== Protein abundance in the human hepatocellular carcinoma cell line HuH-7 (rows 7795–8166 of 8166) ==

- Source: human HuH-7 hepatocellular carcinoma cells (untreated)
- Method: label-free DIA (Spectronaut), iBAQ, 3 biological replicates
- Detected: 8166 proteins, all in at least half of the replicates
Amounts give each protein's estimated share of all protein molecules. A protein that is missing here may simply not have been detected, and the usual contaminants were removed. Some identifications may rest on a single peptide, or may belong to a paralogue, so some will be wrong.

rank	gene	share (ppm)
7795	KALRN	0.18
7796	APC	0.18
7797	DNAH3	0.18
7798	OR9A1P	0.18
7799	ZNF479	0.18
7800	KCTD6	0.18
7801	DYSF	0.18
7802	DDX25	0.18
7803	LILRA4	0.18
7804	FASTKD3	0.18
7805	BDP1	0.18
7806	FMO4	0.17
7807	INPP5B	0.17
7808	GBA3	0.17
7809	RILP	0.17
7810	FAM111A	0.17
7811	TRIT1	0.17
7812	PAN3	0.17
7813	ATG10	0.17
7814	TMC7	0.17
7815	MT1E	0.17
7816	HID1	0.17
7817	STARD3	0.17
7818	EPG5	0.17
7819	TBC1D1	0.17
7820	TEAD3	0.16
7821	TBCK	0.16
7822	FCHSD1	0.16
7823	ZNF320	0.16
7824	CLSTN1	0.16
7825	OTOF	0.16
7826	DLG2	0.16
7827	SNAP25	0.16
7828	SCARA3	0.16
7829	CDH23	0.16
7830	CHD6	0.16
7831	ADNP2	0.16
7832	ODF2	0.16
7833	ARHGAP42	0.16
7834	SMUG1	0.16
7835	SCAPER	0.15
7836	TNFAIP1	0.15
7837	DALRD3	0.15
7838	SGCB	0.15
7839	DSEL	0.15
7840	TERF1	0.15
7841	SLC25A25	0.15
7842	DOK2	0.15
7843	CERCAM	0.15
7844	SETD1B	0.15
7845	PDCD7	0.15
7846	TATDN2	0.15
7847	DACH1	0.15
7848	KIF18A	0.15
7849	FLT1	0.15
7850	BNIP2	0.15
7851	CYLD	0.15
7852	GPT	0.15
7853	CYP1A1	0.15
7854	OMA1	0.15
7855	LACC1	0.15
7856	NUAK1	0.15
7857	ACOT4	0.15
7858	PTPRJ	0.15
7859	PLXNA2	0.15
7860	SLC27A2	0.15
7861	SLC38A4	0.15
7862	VWDE	0.15
7863	KIAA0825	0.15
7864	RPGR	0.15
7865	BRCA2	0.15
7866	CLMN	0.15
7867	TUBGCP5	0.14
7868	GNPTAB	0.14
7869	RNASE4	0.14
7870	MARCHF6	0.14
7871	TRDN	0.14
7872	SYBU	0.14
7873	CYP3A7	0.14
7874	MARF1	0.14
7875	KMT2C	0.14
7876	BRD10	0.14
7877	TSTD2	0.14
7878	USP30	0.14
7879	FBH1	0.14
7880	KBTBD4	0.14
7881	KANSL2	0.14
7882	GREB1L	0.14
7883	KCNAB2	0.14
7884	MYPN	0.14
7885	ANK1	0.14
7886	LHCGR	0.14
7887	FAM171A1	0.14
7888	KAT5	0.14
7889	ABCC6	0.14
7890	NPPB	0.14
7891	ADH1A	0.13
7892	AGTR1	0.13
7893	STN1	0.13
7894	FGFR1	0.13
7895	FAM210B	0.13
7896	SARG	0.13
7897	ADCY10	0.13
7898	SFRP1	0.13
7899	ICE1	0.13
7900	BICRA	0.13
7901	AOX1	0.13
7902	TRIM31	0.13
7903	CNTNAP4	0.13
7904	AKT3	0.13
7905	PASK	0.13
7906	FOXM1	0.13
7907	UBASH3A	0.13
7908	CD300A	0.13
7909	INHBA	0.13
7910	PTPN21	0.13
7911	MICALL2	0.12
7912	BCOR	0.12
7913	ANKRD11	0.12
7914	ZBED4	0.12
7915	PLA2G4D	0.12
7916	TECPR1	0.12
7917	SRGAP1	0.12
7918	SHROOM3	0.12
7919	TRIB3	0.12
7920	TNXB	0.12
7921	SKI	0.12
7922	FAM98C	0.12
7923	FBXL20	0.12
7924	MAP3K1	0.12
7925	ACTN2	0.12
7926	ARHGAP32	0.12
7927	CPN1	0.12
7928	SLC25A38	0.12
7929	PI4KAP2	0.12
7930	GCKR	0.12
7931	AP4B1	0.12
7932	CLTCL1	0.12
7933	BRWD1	0.12
7934	ST14	0.12
7935	SNX19	0.12
7936	FOXO3B	0.12
7937	ZBTB40	0.11
7938	RIT1	0.11
7939	IFT46	0.11
7940	PHLPP1	0.11
7941	CHD9	0.11
7942	AKAP5	0.11
7943	INPP5J	0.11
7944	OAZ3	0.11
7945	MYO9A	0.11
7946	KLHL25	0.11
7947	USP38	0.11
7948	GPBP1L1	0.11
7949	GPANK1	0.11
7950	ZNF8	0.11
7951	HFM1	0.11
7952	PANK1	0.11
7953	ASAP2	0.11
7954	FOXJ2	0.11
7955	FZD6	0.11
7956	ADAM15	0.11
7957	TTN	0.11
7958	GNA14	0.11
7959	ASAH2	0.11
7960	HECW2	0.1
7961	PLXNC1	0.1
7962	ODC1	0.1
7963	NYNRIN	0.1
7964	ASB15	0.1
7965	BEND7	0.1
7966	NFIL3	0.1
7967	SEMA3B	0.1
7968	ZNF43	0.1
7969	ZC3H6	0.1
7970	ACTN3	0.099
7971	IPMK	0.099
7972	SMCR8	0.099
7973	STC2	0.099
7974	BTK	0.098
7975	CAPN15	0.098
7976	FCGBP	0.098
7977	PPP2R3A	0.097
7978	SP2	0.097
7979	SCML4	0.096
7980	CSPP1	0.095
7981	ARHGAP39	0.095
7982	FAM221A	0.094
7983	DOK1	0.094
7984	RGPD5	0.094
7985	ZC3H10	0.094
7986	SLC35A1	0.093
7987	ITPR1	0.092
7988	WDR35	0.092
7989	LIFR	0.092
7990	FAP	0.091
7991	RNF216	0.09
7992	ABCB11	0.089
7993	APBB2	0.087
7994	FBXO42	0.086
7995	STAR	0.085
7996	KIAA1549	0.085
7997	LRP6	0.083
7998	PLK4	0.082
7999	TEP1	0.081
8000	RHOBTB3	0.081
8001	PGGHG	0.081
8002	FAM200C	0.08
8003	MECOM	0.08
8004	RNF138	0.079
8005	CYP4V2	0.079
8006	ANKAR	0.079
8007	NPW	0.078
8008	CC2D2A	0.078
8009	MAP2K5	0.078
8010	EVL	0.077
8011	FYN	0.077
8012	MSANTD7	0.076
8013	DENND4B	0.076
8014	HPN	0.076
8015	LOXL1	0.075
8016	RAB11FIP2	0.074
8017	BCL9	0.074
8018	CCDC149	0.074
8019	VWA3B	0.072
8020	BMP1	0.072
8021	UBA7	0.072
8022	PIP5K1C	0.071
8023	MIER3	0.071
8024	SAMD9L	0.071
8025	ETFBKMT	0.071
8026	BBS2	0.07
8027	ZNF696	0.07
8028	RHBDF2	0.069
8029	CCDC18	0.068
8030	RANBP17	0.068
8031	SLCO4A1	0.067
8032	HIVEP2	0.066
8033	NSD1	0.066
8034	SCLT1	0.066
8035	SUCO	0.065
8036	WDTC1	0.065
8037	KIF9	0.065
8038	NR4A2	0.065
8039	LPAR3	0.064
8040	SNAPC3	0.064
8041	SCN2A	0.063
8042	LRP2	0.063
8043	TAF1L	0.063
8044	ZNF532	0.062
8045	TEDC2	0.062
8046	TRIM23	0.062
8047	MYSM1	0.061
8048	TNS2	0.061
8049	EIF2AK1	0.06
8050	DHX32	0.06
8051	MAMDC2	0.06
8052	PPP1R3A	0.059
8053	WDFY3	0.059
8054	PGLYRP2	0.058
8055	SAMD11	0.058
8056	FAM234B	0.057
8057	ZNF654	0.057
8058	DCHS2	0.056
8059	TBX2	0.055
8060	FBLN2	0.055
8061	AKNA	0.055
8062	CARMIL2	0.055
8063	SIMC1	0.054
8064	SLC6A14	0.052
8065	CHST11	0.052
8066	MTCL3	0.052
8067	ATXN7	0.052
8068	LCT	0.052
8069	MTMR4	0.051
8070	E2F3	0.05
8071	DYNC2H1	0.05
8072	DNAH1	0.05
8073	NUAK2	0.05
8074	KIF1A	0.048
8075	ARHGEF6	0.048
8076	IFT140	0.048
8077	NID2	0.048
8078	CCNE1	0.047
8079	RWDD3	0.047
8080	UNC13C	0.046
8081	SESN1	0.046
8082	POMT1	0.045
8083	BLTP2	0.045
8084	SLC4A10	0.044
8085	MATK	0.043
8086	STAG3	0.043
8087	GMCL1	0.042
8088	CCHCR1	0.042
8089	ADD2	0.041
8090	CEP63	0.041
8091	LIN37	0.041
8092	PRICKLE2	0.041
8093	CCDC107	0.04
8094	RNF6	0.04
8095	PAK5	0.039
8096	AOC1	0.039
8097	LAMA2	0.039
8098	ITGA4	0.037
8099	ABHD15	0.037
8100	MLLT10	0.036
8101	MUS81	0.036
8102	SLC12A6	0.036
8103	ZNF646	0.036
8104	ZBTB17	0.035
8105	MMRN1	0.035
8106	CARD8	0.034
8107	BBS7	0.034
8108	TLR5	0.031
8109	OR6C1	0.031
8110	NEU3	0.031
8111	SIAH2	0.03
8112	CCNO	0.03
8113	CYP2J2	0.029
8114	CASZ1	0.029
8115	SLC17A9	0.029
8116	PCDHGA5	0.028
8117	ZFP2	0.028
8118	DNAH7	0.028
8119	SPAM1	0.028
8120	FAM135A	0.027
8121	PGAP4	0.027
8122	SPATA31H1	0.026
8123	SREBF1	0.025
8124	MLXIP	0.024
8125	GPRASP2	0.024
8126	ZNF276	0.024
8127	HDAC5	0.024
8128	LRRC7	0.024
8129	MAP3K9	0.023
8130	LNX1	0.023
8131	RGPD1	0.023
8132	CCSER2	0.022
8133	KIAA1958	0.022
8134	CEP72	0.021
8135	MYNN	0.021
8136	ZEB1	0.021
8137	OPN4	0.02
8138	VPS13B	0.02
8139	RASGEF1A	0.018
8140	PPRC1	0.016
8141	SLC66A2	0.016
8142	ADCY1	0.015
8143	DEUP1	0.014
8144	TRIM60	0.013
8145	DGKD	0.013
8146	DDX60	0.012
8147	ALMS1	0.012
8148	ZZZ3	0.011
8149	TENM2	0.011
8150	DOCK2	0.011
8151	SIPA1L2	0.01
8152	NRIP1	0.0096
8153	LRRC10	0.0093
8154	FAM193B	0.009
8155	GBP5	0.0087
8156	CCDC178	0.0086
8157	SEMA3D	0.0086
8158	TMPRSS6	0.0077
8159	ACE	0.0062
8160	FAT4	0.0061
8161	ZNF658	0.0059
8162	WDFY4	0.0044
8163	HROB	0.0041
8164	FAT2	0.0034
8165	TICRR	0.0028
8166	PKHD1L1	0.0024